## Intermembrane phospholipid transporter YhdP (yhdP) in Escherichia coli

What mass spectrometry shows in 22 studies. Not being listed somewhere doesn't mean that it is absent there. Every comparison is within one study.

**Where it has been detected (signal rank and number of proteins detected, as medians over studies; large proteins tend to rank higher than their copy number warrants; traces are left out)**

- cultured cells (Escherichia coli with Escherichia virus T7): rank 1000 of 2700 (1 study)
- cultured cells: rank 1100 of 2200 (17 studies, middle half 940 to 1100)
- biofilm: rank 1600 of 2400 (1 study)

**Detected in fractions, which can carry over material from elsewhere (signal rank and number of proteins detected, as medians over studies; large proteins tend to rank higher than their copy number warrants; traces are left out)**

- cultured cells, membrane vesicles, gradient fraction 4: rank 200 of 2000 (1 study)
- cultured cells, membrane vesicles, gradient fraction 5: rank 210 of 2000 (1 study)
- cultured cells, membrane vesicles, gradient fraction 6: rank 220 of 2000 (1 study)
- cultured cells, membrane vesicles, gradient fraction 3: rank 220 of 1600 (1 study)
- cultured cells, membrane vesicles, gradient fraction 7: rank 260 of 2000 (1 study)
- cultured cells, membranes: rank 270 of 2000 (1 study)
- cultured cells, membrane vesicles: rank 260 of 1500 (1 study)
- cultured cells, membrane vesicles, gradient fraction 8: rank 300 of 2000 (1 study)
- cultured cells, membrane vesicles, gradient fraction 11: rank 310 of 1900 (1 study)
- cultured cells, protein aggregates: rank 540 of 2400 (1 study)

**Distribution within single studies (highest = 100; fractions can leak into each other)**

- fractions of cultured cells: membrane vesicles, gradient fraction 4 100, membrane vesicles, gradient fraction 5 87, membrane vesicles, gradient fraction 3 82, membrane vesicles, gradient fraction 6 78, down to membrane vesicles, gradient fraction 2 56

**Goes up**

- Escherichia coli ATCC 25922 grown to early stationary phase in Mueller-Hinton broth; nitroxoline-resistant mutant M10 vs wild type: 1.9-fold (n=4)

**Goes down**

- Escherichia coli K-12 cells; editing-deficient IleRS vs wild-type IleRS, both with clpB deletion and valine added: 1.7-fold (n=4)
- Escherichia coli K-12 cells; editing-deficient IleRS vs wild-type IleRS, both with clpB deletion and norvaline added: 1.9-fold (n=4)
- Escherichia coli K-12 cells; valine added vs no addition, editing-deficient IleRS with clpB deletion: 1.6-fold (n=4)
- Escherichia coli K-12 cells; norvaline added vs no addition, editing-deficient IleRS with clpB deletion: 2-fold (n=4); this study has 2 more such comparisons
- Escherichia coli ATCC 25922 cells grown in LB to early stationary phase; corramycin (0.125x MIC) vs DMSO: 1.7-fold (n=4)

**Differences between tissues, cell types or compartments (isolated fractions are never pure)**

- Escherichia coli K-12 MG1655 cells grown in LB to early stationary phase; Tris/Triton X-100-soluble fraction vs Tris-soluble fraction: quantified only in Triton-soluble (n=3)